Title: CASP9 Caspase-9, Homo sapiens [P55211]

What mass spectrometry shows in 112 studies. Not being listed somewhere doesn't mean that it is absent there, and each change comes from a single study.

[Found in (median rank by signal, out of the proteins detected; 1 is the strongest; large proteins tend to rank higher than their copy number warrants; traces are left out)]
melanoma cells: #320 of 7400 (1 study)
LM3 cells: #1100 of 5300 (1 study)
cancer-associated fibroblasts: #2000 of 6400 (1 study)
pancreatic cancer cells: #2200 of 6300 (1 study)
soleus muscle: #2200 of 5800 (1 study)
luminal progenitor cells: #2400 of 5800 (1 study)
platelets: #2000 of 3500 (2 studies)
Flp-In 293 cells: #3000 of 7700 (1 study)
lymphoma cell lines: #3600 of 9100 (1 study)
OPM-2 cells: #3500 of 8100 (1 study)
jejunal mucosa: #3100 of 6400 (1 study)
iPSC-derived microglia: #3200 of 6500 (1 study)
SEM cells: #3600 of 8100 (1 study)
1321N1 cells: #4200 of 11000 (1 study)
cancer cell lines: #3400 of 6900 (2 studies, 1900 to 4900)
SK-MEL-28 cells: #4300 of 11000 (1 study)
K562 cells: #3600 of 7100 (13 studies, middle half 3000 to 4200)
2-cell embryo: #3400 of 6100 (1 study)
myotubes: #3000 of 4800 (1 study)
peripheral blood mononuclear cells: #3600 of 6500 (2 studies, 3100 to 4000)
microglia: #3800 of 7200 (1 study)
neutrophils: #3300 of 5000 (1 study)
22Rv1 cells: #3300 of 5100 (1 study)
OV81.2 cells: #4000 of 7200 (1 study)
jejunal enterocytes: #3700 of 6200 (1 study)
jejunal enteroids: #3900 of 6700 (1 study)
induced pluripotent stem cells: #4300 of 8000 (7 studies, 3500 to 5700)
CD34+ hematopoietic stem/progenitor cells: #4000 of 7000 (1 study)
LP-1 cells: #4400 of 8100 (1 study)
SW1463 cells: #4700 of 8600 (1 study)
HMy2.C1R cells: #4500 of 7700 (1 study)
OCI-Ly1 cells: #4600 of 7900 (1 study)
HEK293T cells: #4700 of 8300 (6 studies, 4100 to 6000)
LS180 cells: #5400 of 11000 (1 study)
germinal vesicle oocytes: #4000 of 6000 (1 study)
iPSC-derived neurons: #4700 of 8100 (3 studies, 3400 to 5400)
Ramos cells: #4300 of 6800 (1 study)
Huh7 cells: #4600 of 7900 (4 studies, 3800 to 5200)
DAOY cells: #4500 of 7000 (1 study)
iPSC-derived cardiomyocytes: #5700 of 11000 (1 study)
cervical squamous cell carcinoma cells: #4400 of 6300 (1 study)
kidney tubulointerstitium: #4600 of 6800 (1 study)
MIA PaCa-2 cells: #5200 of 8600 (1 study)
MDA-MB-231 cells: #5400 of 9400 (3 studies, 2200 to 6500)
NCI-H2030 cells: #5000 of 7900 (1 study)
PC-3 cells: #5400 of 9000 (1 study)
HCT116 cells: #5900 of 11000 (1 study)
embryoid bodies: #5500 of 9500 (1 study)
HEK293 cells: #5300 of 8200 (6 studies, 3500 to 6200)
QBI-293 cells: #4900 of 7000 (1 study)
SH-SY5Y cells: #5200 of 8000 (2 studies, 5100 to 5300)
GAMG cells: #5100 of 7400 (1 study)
Caco-2 cells: #5100 of 7400 (1 study)
NALM-6 cells: #5400 of 8100 (1 study)
HMC3 cells: #5400 of 8200 (1 study)
MEG-01 cells: #5100 of 7400 (1 study)
A549 cells: #5400 of 8100 (2 studies, 5100 to 5600)
Caco-2 cells (Homo sapiens with Severe acute respiratory syndrome coronavirus 2): #5200 of 7400 (1 study)
MDA-MB-468 cells: #6300 of 11000 (1 study)
blood outgrowth endothelial cells: #5800 of 8300 (1 study)
iPSC-derived dopaminergic neurons: #5900 of 8800 (1 study)
lung endothelial cells: #5900 of 8500 (1 study)
endothelial colony forming cells: #5800 of 8300 (1 study)
NCI-H660 cells: #6300 of 9500 (1 study)
colorectal tumor: #6900 of 10000 (1 study)

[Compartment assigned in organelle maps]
cytosol: HEK293 cells

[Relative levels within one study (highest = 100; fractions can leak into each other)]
haematopoietic and lymphoid cancer cell lines 100, kidney cancer cell lines 70, skin cancer cell lines 57, large intestine cancer cell lines 57, down to pleura cancer cell lines 27
Kasumi-10 cells 100, MN-60 cells 88, TALL-104 cells 82, Kasumi-9 cells 76, down to P12-ICHIKAWA cells 30
PLC/PRF/5 cells 100, HuH-6 cells 41, Huh7 cells 31, HLF cells 25, down to SNU-387 cells 4
PLC/PRF/5 cells 100, Huh-6 cells 41, Huh7 cells 32, HLF cells 25, down to PH5CM-LTb1 cells 1
K562 cells 100, MOLM-16 cells 77, NOMO-1 cells 33

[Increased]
SARS-CoV-2 infection (24 h) vs mock [human Calu-3 cells]: 1.3x (n=3)
doxycycline-induced EWSR1-FLI1 knockdown vs untreated [human CHLA-10 Ewing sarcoma cells with doxycycline-inducible EWSR1-FLI1 shRNA]: 2.9x (n=3)
doxycycline-induced EWSR1-FLI1 knockdown vs untreated [human EW-1 Ewing sarcoma cells with doxycycline-inducible EWSR1-FLI1 shRNA]: 2.4x (n=3)
doxycycline-induced EWSR1-FLI1 knockdown vs untreated [human EW-22 Ewing sarcoma cells with doxycycline-inducible EWSR1-FLI1 shRNA]: 2.9x (n=3)
doxycycline-induced EWSR1-FLI1 knockdown vs untreated [human EW-7 Ewing sarcoma cells with doxycycline-inducible EWSR1-FLI1 shRNA]: 1.9x (n=3)
gefitinib-resistant HCC827/GR vs parental HCC827 [human HCC827 lung adenocarcinoma cells]: 1.5x (n=3)
serum starvation (0.01% FBS, 1 day) vs complete medium [proliferative early-passage human IMR90 lung fibroblasts]: 1.9x (n=3)
day 8 vs day 0 of neuronal differentiation [H9 human embryonic stem cells differentiating into induced neurons by NGN2 induction]: 1.4x (n=2)
day 12 vs day 0 of neuronal differentiation [H9 human embryonic stem cells differentiating into induced neurons by NGN2 induction]: 1.3x (n=2)
day 7 of neuronal induction vs undifferentiated iPSCs [human iPSC-derived cells carrying doxycycline-inducible NGN2, cultured feeder-free]: 2.5x (n=3)
day 14 of neuronal induction vs undifferentiated iPSCs [human iPSC-derived cells carrying doxycycline-inducible NGN2, cultured feeder-free]: 2.4x (n=3)
iPSC 201B7 vs parental dermal fibroblasts [human induced pluripotent stem cells 201B7 vs human dermal fibroblasts HDF1388 in culture]: 2.7x (n=3)
differentiation day 1 (24 h) vs proliferating myoblasts (day -1) [immortalized human KM155C25 skeletal muscle satellite cells]: 1.4x (n=3)
differentiation day 2 (48 h) vs proliferating myoblasts (day -1) [immortalized human KM155C25 skeletal muscle satellite cells]: 2.5x (n=3)
differentiation day 3 (72 h) vs proliferating myoblasts (day -1) [immortalized human KM155C25 skeletal muscle satellite cells]: 3.2x (n=3)
differentiation day 4 (96 h) vs proliferating myoblasts (day -1) [immortalized human KM155C25 skeletal muscle satellite cells]: 2.9x (n=3)
100 nM crenolanib vs DMSO control [human MOLM-14 acute myeloid leukemia cells]: 1.3x (n=3)
crenolanib plus HPI-1 combination vs DMSO control [human MOLM-14 acute myeloid leukemia cells]: 1.5x (n=3)
RMC-7977 (24 h) vs DMSO [human PANC-1 pancreatic cancer cells]: 1.7x (n=3)
RMC-7977 (168 h) vs DMSO [human PANC-1 pancreatic cancer cells]: 2.5x (n=3)
500 nM brequinar (7 days) vs DMSO [human PaTu-8902 pancreatic cancer cells]: 1.3x (n=3)
5 uM brequinar (7 days) vs DMSO [human PaTu-8902 pancreatic cancer cells]: 2.5x (n=3)
doxycycline-induced EWSR1-FLI1 knockdown vs untreated [human POE Ewing sarcoma cells with doxycycline-inducible EWSR1-FLI1 shRNA]: 1.6x (n=3)
doxycycline-induced EWSR1-FLI1 knockdown vs untreated [human RD-ES Ewing sarcoma cells with doxycycline-inducible EWSR1-FLI1 shRNA]: 1.8x (n=3)
doxycycline-induced EWSR1-FLI1 knockdown vs untreated [human RH-1 Ewing sarcoma cells with doxycycline-inducible EWSR1-FLI1 shRNA]: 2x (n=3)
differentiated vs undifferentiated, wild type [human SH-SY5Y neuroblastoma cells]: 3x (n=3)
differentiation for 10 days vs undifferentiated, wild type [human SH-SY5Y neuroblastoma cells]: 1.6x (n=3)
doxycycline-induced EWSR1-FLI1 knockdown vs untreated [human SK-ES-1 Ewing sarcoma cells with doxycycline-inducible EWSR1-FLI1 shRNA]: 2.2x (n=3)
2% DMSO vs N2B27 medium without DMSO [human naive pluripotent stem cells differentiated in 2D culture toward trophectoderm]: 2x

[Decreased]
TGS1 knockdown vs control shRNA [human acute myeloid leukaemia cells]: 1.9x (n=3)
EBV infection (4 days) vs uninfected [primary B cells isolated from human peripheral blood and cultured]: 1.5x (n=3)
EBV infection (7 days) vs uninfected [primary B cells isolated from human peripheral blood and cultured]: 1.6x (n=3)
EBV infection (14 days) vs uninfected [primary B cells isolated from human peripheral blood and cultured]: 1.8x (n=3)
EBV infection (28 days) vs uninfected [primary B cells isolated from human peripheral blood and cultured]: 2.3x (n=3)
alpha variant SARS-CoV-2 (7 days) vs not infected [human Calu-3 lung adenocarcinoma cells]: 1.4x (n=3)
tazemetostat vs DMSO, wild-type HIV-1 infection [human CD4+ T cells infected in vitro with wild-type HIV-1]: 1.8x (n=6)
cortical organoids (IDMA medium) vs undifferentiated iPSCs [10-week cortical organoids differentiated from human induced pluripotent stem cells vs human induced pluripotent stem cells (UCLiOO017-A-1 line)]: quantified only in iPSC (n=3)
toxic epidermal necrolysis vs healthy skin [pan-cytokeratin-positive keratinocytes laser-microdissected from FFPE skin biopsies of people]: 1.8x (n=5)
CB039 (24 h) vs DMSO [human HCT-116 colon cancer cells]: 2.4x (n=4)
indisulam (24 h) vs DMSO [human HCT116 cells]: 5.6x (n=6)
hypoxia (1% O2, 1 week) vs normoxia (21% O2) [human HEK293 wild-type cells]: quantified only in Normoxia (n=3)
Ngn2-induced neurons (18 days) vs hiPSCs [human hiPSC-derived Ngn2-induced neurons vs human hiPSCs]: 2.4x (n=2)
day 7 of neuronal differentiation vs undifferentiated iPSCs [human KOLF2.1J iPSCs differentiated into neurons in culture]: 1.6x (n=5)
day 21 of neuronal differentiation vs undifferentiated iPSCs [human KOLF2.1J iPSCs differentiated into neurons in culture]: 1.5x (n=5)
day 4 of differentiation vs day 0 iPSCs [human Ff-I01 iPSCs differentiated into hepatocyte-like cells in 2D culture]: 1.7x (n=2)
day 7 of differentiation vs day 0 iPSCs [human Ff-I01 iPSCs differentiated into hepatocyte-like cells in 2D culture]: 3x (n=3)
day 9 of differentiation vs day 0 iPSCs [human Ff-I01 iPSCs differentiated into hepatocyte-like cells in 2D culture]: 2.6x (n=3)
day 11 of differentiation vs day 0 iPSCs [human Ff-I01 iPSCs differentiated into hepatocyte-like cells in 2D culture]: 4x (n=3); this study has 3 more such comparisons
stimulation (anti-CD3/CD28, IL-12, IL-18, 18 h) vs IL-2 only [IL-2 expanded human MAIT cells isolated from blood and cultured]: 1.5x (n=4)
IGF1 supplementation vs none, day 5 of differentiation [primary human myotubes differentiated in culture from skeletal muscle myoblasts in serum-free medium]: 9.4x (n=4)
IGF1 supplementation vs none, day 10 of differentiation [primary human myotubes differentiated in culture from skeletal muscle myoblasts in serum-free medium]: 8x (n=4)
day 10 vs day 1 of differentiation, with IGF1 [primary human myotubes differentiated in culture from skeletal muscle myoblasts in serum-free medium]: 6.2x (n=4)
EZH2 inhibitor vs DMSO [human OCI-Ly18 diffuse large B cell lymphoma cells]: 2.3x (n=4)
day 59 duct-like organoids vs day 13 pancreatic progenitors [pancreatic cells differentiated in vitro from human embryonic stem cell line HUES8]: 1.3x (n=3)
500 nM decitabine vs untreated [human SKOV3-IP1 ovarian cancer cells]: quantified only in control (n=3)
Semliki Forest virus infection vs mock [human THP-1 cells]: 2.9x (n=4)
MVA infection (12 h) vs mock-infected (12 h) [PMA-differentiated human THP-1 macrophages]: 1.3x (n=2)
MVA infection with cytosine arabinoside (12 h) vs mock-infected (12 h) [PMA-differentiated human THP-1 macrophages]: 1.3x (n=2)

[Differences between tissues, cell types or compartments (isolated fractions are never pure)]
nucleus vs cytosol, resting cells [Homo sapiens CD4+ T cells]: 3.7x lower (n=3)
membrane/organelle fraction vs cytosol, resting cells [Homo sapiens CD4+ T cells]: 3.6x lower (n=3)